== Drosophila melanogaster CG12859 Complex I-B15 ==

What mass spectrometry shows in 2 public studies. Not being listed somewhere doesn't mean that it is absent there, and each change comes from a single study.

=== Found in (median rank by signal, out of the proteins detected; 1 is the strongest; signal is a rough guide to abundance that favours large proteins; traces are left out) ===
• whole body: #600 of 3100 (1 study)
• female reproductive tract: #520 of 1700 (1 study)
• male accessory gland: #750 of 1500 (1 study)